CHLRE_03g203730v5 Protease Do-like PDZ domain-containing protein, Chlamydomonas reinhardtii

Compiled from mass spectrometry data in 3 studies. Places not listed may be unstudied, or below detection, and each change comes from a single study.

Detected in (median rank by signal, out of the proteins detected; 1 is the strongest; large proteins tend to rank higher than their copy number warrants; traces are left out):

- cultured cells	#4900 of 11000 (1 study)

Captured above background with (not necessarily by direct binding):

- HA-tagged uL5 pull-down (chloramphenicol) vs untagged control pull-down, in anti-HA pull-downs from Chlamydomonas reinhardtii cells: quantified only in uL5 chloramphenicol (n=3)
- uL5c-HA pull-down vs untagged control, both at 25 °C, in anti-HA pull-downs of plastid ribosomes (uL5c-HA) from Chlamydomonas reinhardtii CC-1690 cells vs anti-HA pull-downs from Chlamydomonas reinhardtii CC-1690 cells without HA-tagged protein: quantified only in L5-HA 25C (n=3)
- uL5c-HA pull-down vs untagged control, both after 180 min at 40 °C, in anti-HA pull-downs of plastid ribosomes (uL5c-HA) from Chlamydomonas reinhardtii CC-1690 cells vs anti-HA pull-downs from Chlamydomonas reinhardtii CC-1690 cells without HA-tagged protein: quantified only in L5-HA 180 min heat (n=3)